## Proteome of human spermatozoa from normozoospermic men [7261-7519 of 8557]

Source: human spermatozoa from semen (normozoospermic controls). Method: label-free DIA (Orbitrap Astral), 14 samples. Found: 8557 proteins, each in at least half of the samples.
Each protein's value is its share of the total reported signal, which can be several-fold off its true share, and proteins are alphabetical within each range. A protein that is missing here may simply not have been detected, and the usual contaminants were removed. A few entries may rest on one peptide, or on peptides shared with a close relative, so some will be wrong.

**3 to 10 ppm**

| Gene name | Description |
| --- | --- |
| AAR2 | Protein AAR2 homolog |
| ABHD14A | Protein ABHD14A |
| ABO | Histo-blood group ABO system transferase |
| ACAD10 | Acyl-CoA dehydrogenase family member 10 |
| ACSM3 | Acyl-coenzyme A synthetase ACSM3, mitochondrial |
| ADAR | Double-stranded RNA-specific adenosine deaminase |
| AIFM2 | Ferroptosis suppressor protein 1 |
| ALYREF | THO complex subunit 4 |
| ANGPTL4 | Angiopoietin-related protein 4 |
| ANKRD49 | Ankyrin repeat domain-containing protein 49 |
| ANXA9 | Annexin A9 |
| AP3B2 | AP-3 complex subunit beta-2 |
| ARB2A | Cotranscriptional regulator ARB2A |
| ARG1 | Arginase-1 |
| ARID2 | AT-rich interactive domain-containing protein 2 |
| ASB9 | Ankyrin repeat and SOCS box protein 9 |
| ASGR1 | Asialoglycoprotein receptor 1 |
| ATAD2 | ATPase family AAA domain-containing protein 2 |
| ATG4D | Cysteine protease ATG4D |
| ATP6V0A4 | V-type proton ATPase 116 kDa subunit a 4 |
| ATP7A | Copper-transporting ATPase 1 |
| ATRIP | ATR-interacting protein |
| ATXN2 | Ataxin-2 |
| ATXN2L | Ataxin-2-like protein |
| B3GNT3 | N-acetyllactosaminide beta-1,3-N-acetylglucosaminyltransferase 3 |
| BBS10 | BBSome complex assembly protein BBS10 |
| BCL2L13 | Bcl-2-like protein 13 |
| BLOC1S4 | Biogenesis of lysosome-related organelles complex 1 subunit 4 |
| BOLA3 | BolA-like protein 3 |
| BRIX1 | Ribosome biogenesis protein BRX1 homolog |
| C10orf90 | (E2-independent) E3 ubiquitin-conjugating enzyme FATS |
| C4orf51 | Uncharacterized protein C4orf51 |
| C9orf153 | Uncharacterized protein C9orf153 |
| CAMKK1 | Calcium/calmodulin-dependent protein kinase kinase 1 |
| CCDC185 | Coiled-coil domain-containing protein 185 |
| CCNL1 | Cyclin-L1 |
| CCSER2 | Serine-rich coiled-coil domain-containing protein 2 |
| CDK17 | Cyclin-dependent kinase 17 |
| CDK19 | Cyclin-dependent kinase 19 |
| CDK7 | Cyclin-dependent kinase 7 |
| CENPV | Centromere protein V |
| CHCHD2 | Coiled-coil-helix-coiled-coil-helix domain-containing protein 2 |
| CHST15 | Carbohydrate sulfotransferase 15 |
| CKM | Creatine kinase M-type |
| CLDN4 | Claudin-4 |
| CNTNAP3 | Contactin-associated protein-like 3 |
| COQ7 | NADPH-dependent 3-demethoxyubiquinone 3-hydroxylase, mitochondrial |
| COX10 | Protoheme IX farnesyltransferase, mitochondrial |
| CPNE2 | Copine-2 |
| CPSF7 | Cleavage and polyadenylation specificity factor subunit 7 |
| CREBBP | CREB-binding protein |
| CTAGE6 | cTAGE family member 6 |
| CTIF | CBP80/20-dependent translation initiation factor |
| CTSV | Cathepsin L2 |
| CWF19L1 | CWF19-like protein 1 |
| CWH43 | PGAP2-interacting protein |
| CYP4F3 | Cytochrome P450 4F3 |
| DAPK3 | Death-associated protein kinase 3 |
| DCAF12 | DDB1- and CUL4-associated factor 12 |
| DCST1 | E3 ubiquitin-protein ligase DCST1 |
| DCUN1D4 | DCN1-like protein 4 |
| DGKQ | Diacylglycerol kinase theta |
| DHFR | Dihydrofolate reductase |
| DNAAF6 | Dynein axonemal assembly factor 6 |
| DNMBP | Dynamin-binding protein |
| DPY19L1 | Protein C-mannosyl-transferase DPY19L1 |
| DPYD | Dihydropyrimidine dehydrogenase [NADP(+)] |
| DPYSL4 | Dihydropyrimidinase-related protein 4 |
| DSC2 | Desmocollin-2 |
| EDEM2 | ER degradation-enhancing alpha-mannosidase-like protein 2 |
| EDRF1 | Erythroid differentiation-related factor 1 |
| EGFL7 | Epidermal growth factor-like protein 7 |
| EML1 | Echinoderm microtubule-associated protein-like 1 |
| EPX | Eosinophil peroxidase |
| ERC1 | ELKS/Rab6-interacting/CAST family member 1 |
| FAM161B | Protein FAM161B |
| FAM47B | Protein FAM47B |
| FBXO11 | F-box only protein 11 |
| FBXO44 | F-box only protein 44 |
| FGR | Tyrosine-protein kinase Fgr |
| FMNL1 | Formin-like protein 1 |
| FNIP1 | Folliculin-interacting protein 1 |
| FPR1 | fMet-Leu-Phe receptor |
| FUT6 | 4-galactosyl-N-acetylglucosaminide 3-alpha-L-fucosyltransferase FUT6 |
| GAB1 | GRB2-associated-binding protein 1 |
| GABPA | GA-binding protein alpha chain |
| GALNT6 | Polypeptide N-acetylgalactosaminyltransferase 6 |
| GALNTL5 | Inactive polypeptide N-acetylgalactosaminyltransferase-like protein 5 |
| GAR1 | H/ACA ribonucleoprotein complex subunit 1 |
| GDAP1L1 | Ganglioside-induced differentiation-associated protein 1-like 1 |
| GEMIN8 | Gem-associated protein 8 |
| GFRA2 | GDNF family receptor alpha-2 |
| GNPTAB | N-acetylglucosamine-1-phosphotransferase subunits alpha/beta |
| GPR137 | Integral membrane protein GPR137 |
| GREB1 | Protein GREB1 |
| HAUS3 | HAUS augmin-like complex subunit 3 |
| HCCS | Holocytochrome c-type synthase |
| HDDC3 | Guanosine-3',5'-bis(diphosphate) 3'-pyrophosphohydrolase MESH1 |
| HEATR3 | HEAT repeat-containing protein 3 |
| HENMT1 | Small RNA 2'-O-methyltransferase |
| HERC5 | E3 ISG15--protein ligase HERC5 |
| HMMR | Hyaluronan mediated motility receptor |
| HPN | Serine protease hepsin |
| HS3ST1 | Heparan sulfate glucosamine 3-O-sulfotransferase 1 |
| HSF5 | Heat shock factor protein 5 |
| HYI | Putative hydroxypyruvate isomerase |
| IDO1 | Indoleamine 2,3-dioxygenase 1 |
| IFI30 | Gamma-interferon-inducible lysosomal thiol reductase |
| IGSF8 | Immunoglobulin superfamily member 8 |
| IK | Protein Red |
| KBTBD8 | Kelch repeat and BTB domain-containing protein 8 |
| KCTD12 | BTB/POZ domain-containing protein KCTD12 |
| KCTD9 | BTB/POZ domain-containing protein KCTD9 |
| KIFC1 | Kinesin-like protein KIFC1 |
| KLC3 | Kinesin light chain 3 |
| KLHL12 | Kelch-like protein 12 |
| LAMA3 | Laminin subunit alpha-3 |
| LEPROT | Leptin receptor gene-related protein |
| LRCH2 | Leucine-rich repeat and calponin homology domain-containing protein 2 |
| LRRC73 | Leucine-rich repeat-containing protein 73 |
| LRRC8A | Volume-regulated anion channel subunit LRRC8A |
| LSM14A | Protein LSM14 homolog A |
| LY6D | Lymphocyte antigen 6D |
| LYNX1 | Ly-6/neurotoxin-like protein 1 |
| MAGEB4 | Melanoma-associated antigen B4 |
| MANEA | Glycoprotein endo-alpha-1,2-mannosidase |
| MAOB | Amine oxidase [flavin-containing] B |
| MARCHF6 | E3 ubiquitin-protein ligase MARCHF6 |
| MAST4 | Microtubule-associated serine/threonine-protein kinase 4 |
| MEPCE | 7SK snRNA methylphosphate capping enzyme |
| METTL21A | Protein N-lysine methyltransferase METTL21A |
| MFSD8 | Major facilitator superfamily domain-containing protein 8 |
| MGAT3 | Beta-1,4-mannosyl-glycoprotein 4-beta-N-acetylglucosaminyltransferase |
| MIS12 | Protein MIS12 homolog |
| MKNK2 | MAP kinase-interacting serine/threonine-protein kinase 2 |
| MMP8 | Neutrophil collagenase |
| MPP1 | 55 kDa erythrocyte membrane protein |
| MPZL2 | Myelin protein zero-like protein 2 |
| MTPAP | Poly(A) RNA polymerase, mitochondrial |
| MUL1 | Mitochondrial ubiquitin ligase activator of NFKB 1 |
| NAA60 | N-alpha-acetyltransferase 60 |
| NAALADL2 | Inactive N-acetylated-alpha-linked acidic dipeptidase-like protein 2 |
| NCOA4 | Nuclear receptor coactivator 4 |
| NDFIP1 | NEDD4 family-interacting protein 1 |
| NDST2 | Bifunctional heparan sulfate N-deacetylase/N-sulfotransferase 2 |
| NF2 | Merlin |
| NFATC3 | Nuclear factor of activated T-cells, cytoplasmic 3 |
| NFIC | Nuclear factor 1 C-type |
| NME2P1 | Putative nucleoside diphosphate kinase |
| NMNAT1 | Nicotinamide/nicotinic acid mononucleotide adenylyltransferase 1 |
| NSUN6 | tRNA (cytosine(72)-C(5))-methyltransferase NSUN6 |
| NT5DC2 | 5'-nucleotidase domain-containing protein 2 |
| NT5E | 5'-nucleotidase |
| NXF2 | Nuclear RNA export factor 2 |
| OAS1 | 2'-5'-oligoadenylate synthase 1 |
| OBSL1 | Obscurin-like protein 1 |
| OLFML3 | Olfactomedin-like protein 3 |
| OLR1 | Oxidized low-density lipoprotein receptor 1 |
| ORC2 | Origin recognition complex subunit 2 |
| OSBPL7 | Oxysterol-binding protein-related protein 7 |
| OSGIN1 | Oxidative stress-induced growth inhibitor 1 |
| PACSIN3 | Protein kinase C and casein kinase substrate in neurons protein 3 |
| PARVG | Gamma-parvin |
| PAWR | PRKC apoptosis WT1 regulator protein |
| PCSK6 | Proprotein convertase subtilisin/kexin type 6 |
| PDZRN3 | E3 ubiquitin-protein ligase PDZRN3 |
| PIK3CD | Phosphatidylinositol 4,5-bisphosphate 3-kinase catalytic subunit delta isoform |
| PIK3R2 | Phosphatidylinositol 3-kinase regulatory subunit beta |
| PIP4P2 | Type 2 phosphatidylinositol 4,5-bisphosphate 4-phosphatase |
| PLA2G3 | Group 3 secretory phospholipase A2 |
| PLCG2 | 1-phosphatidylinositol 4,5-bisphosphate phosphodiesterase gamma-2 |
| PLD2 | Phospholipase D2 |
| PLEKHA3 | Pleckstrin homology domain-containing family A member 3 |
| POLR2J/POLR2J2/POLR2J3 | DNA-directed RNA polymerase II subunit RPB11-a |
| PPIG | Peptidyl-prolyl cis-trans isomerase G |
| PPIL4 | Peptidyl-prolyl cis-trans isomerase-like 4 |
| PRG2 | Bone marrow proteoglycan |
| PRKCA | Protein kinase C alpha type |
| PSEN2 | Presenilin-2 |
| PTPRD | Receptor-type tyrosine-protein phosphatase delta |
| PTPRE | Receptor-type tyrosine-protein phosphatase epsilon |
| RAB12 | Ras-related protein Rab-12 |
| RAP2C | Ras-related protein Rap-2c |
| RAPGEF1 | Rap guanine nucleotide exchange factor 1 |
| RASEF | Ras and EF-hand domain-containing protein |
| RASGRP4 | RAS guanyl-releasing protein 4 |
| RFX2 | DNA-binding protein RFX2 |
| RHBDD1 | Rhomboid-related protein 4 |
| RIMBP3C/RIMBP3B | RIMS-binding protein 3C |
| RIT1 | GTP-binding protein Rit1 |
| RNF125 | E3 ubiquitin-protein ligase RNF125 |
| RNF41 | E3 ubiquitin-protein ligase NRDP1 |
| RNFT1 | E3 ubiquitin-protein ligase RNFT1 |
| RPS6KA5 | Ribosomal protein S6 kinase alpha-5 |
| RTN4RL1 | Reticulon-4 receptor-like 1 |
| RUNDC1 | RUN domain-containing protein 1 |
| SEMA4A | Semaphorin-4A |
| SERPINC1 | Antithrombin-III |
| SHFL | Shiftless antiviral inhibitor of ribosomal frameshifting protein |
| SHQ1 | Protein SHQ1 homolog |
| SIPA1L3 | Signal-induced proliferation-associated 1-like protein 3 |
| SIRPD | Signal-regulatory protein delta |
| SLC12A4 | Solute carrier family 12 member 4 |
| SLC27A6 | Long-chain fatty acid transport protein 6 |
| SMAGP | Small cell adhesion glycoprotein |
| SMARCA2 | SWI/SNF-related matrix-associated actin-dependent regulator of chromatin subfamily A member 2 |
| SMC5 | Structural maintenance of chromosomes protein 5 |
| SMG6 | Telomerase-binding protein EST1A |
| SNRPA1 | U2 small nuclear ribonucleoprotein A' |
| SNTB2 | Beta-2-syntrophin |
| SNX7 | Sorting nexin-7 |
| SOWAHB | Ankyrin repeat domain-containing protein SOWAHB |
| SPARCL1 | SPARC-like protein 1 |
| SPATA2 | Spermatogenesis-associated protein 2 |
| SPDL1 | Protein Spindly |
| SRBD1 | S1 RNA-binding domain-containing protein 1 |
| ST3GAL4 | CMP-N-acetylneuraminate-beta-galactosamide-alpha-2,3-sialyltransferase 4 |
| STRBP | Spermatid perinuclear RNA-binding protein |
| STYK1 | Tyrosine-protein kinase STYK1 |
| SYNE3 | Nesprin-3 |
| TBC1D22A | TBC1 domain family member 22A |
| TBC1D32 | Protein broad-minded |
| TCFL5 | Transcription factor-like 5 protein |
| TEP1 | Telomerase protein component 1 |
| TGFBR1 | TGF-beta receptor type-1 |
| THYN1 | Thymocyte nuclear protein 1 |
| TINAGL1 | Tubulointerstitial nephritis antigen-like |
| TLE5 | TLE family member 5 |
| TMCC1 | Transmembrane and coiled-coil domains protein 1 |
| TMEM141 | Transmembrane protein 141 |
| TMEM63B | Mechanosensitive cation channel TMEM63B |
| TOR3A | Torsin-3A |
| TPGS1 | Tubulin polyglutamylase complex subunit 1 |
| TPR | Nucleoprotein TPR |
| TRAF5 | TNF receptor-associated factor 5 |
| TRIM27 | Zinc finger protein RFP |
| TUBGCP6 | Gamma-tubulin complex component 6 |
| TXNL4A | Thioredoxin-like protein 4A |
| UBL4A | Ubiquitin-like protein 4A |
| UIMC1 | BRCA1-A complex subunit RAP80 |
| UNK | RING finger protein unkempt homolog |
| UPF3A | Regulator of nonsense transcripts 3A |
| USP27X/USP22 | Ubiquitin carboxyl-terminal hydrolase 27 |
| UVSSA | UV-stimulated scaffold protein A |
| VWA2 | von Willebrand factor A domain-containing protein 2 |
| WFDC3 | WAP four-disulfide core domain protein 3 |
| XIAP | E3 ubiquitin-protein ligase XIAP |
| XRCC1 | DNA repair protein XRCC1 |
| XRN2 | 5'-3' exoribonuclease 2 |
| YEATS4 | YEATS domain-containing protein 4 |
| YRDC | Threonylcarbamoyl-AMP synthase |
| ZC3H11A | Zinc finger CCCH domain-containing protein 11A |
| ZC3H18 | Zinc finger CCCH domain-containing protein 18 |
| ZDHHC1 | Palmitoyltransferase ZDHHC1 |
| ZDHHC21 | Palmitoyltransferase ZDHHC21 |
| ZFAND4 | AN1-type zinc finger protein 4 |
| ZFYVE1 | Zinc finger FYVE domain-containing protein 1 |
| ZNF326 | DBIRD complex subunit ZNF326 |
| ZNF598 | E3 ubiquitin-protein ligase ZNF598 |